**PA4068 (Probable epimerase) in Pseudomonas aeruginosa [Q9HWW0]**

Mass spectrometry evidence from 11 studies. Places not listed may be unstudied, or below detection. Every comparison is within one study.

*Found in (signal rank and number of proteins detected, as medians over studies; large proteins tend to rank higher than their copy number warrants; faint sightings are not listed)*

cultured cells (Pseudomonas aeruginosa with Pseudomonas phage WCHPA-P1)	rank 1000 of 3400 (1 study)
cultured cells (Pseudomonas aeruginosa with Pseudomonas phage phiKZ)	rank 1100 of 3000 (2 studies, 920 to 1200)
cultured cells	rank 1200 of 3100 (8 studies, middle half 940 to 1300)
intracellular in epithelial cells (Pseudomonas aeruginosa with Homo sapiens)	rank 2100 of 4200 (1 study)

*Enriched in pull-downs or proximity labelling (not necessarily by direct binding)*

heme probe IW02 vs DMSO, in probe-labelled, biotin-enriched proteins from Pseudomonas aeruginosa PAO1 cells: 3.3x (n=4)
heme probe IW28 vs DMSO, in probe-labelled, biotin-enriched proteins from Pseudomonas aeruginosa PAO1 cells: 2x (n=4)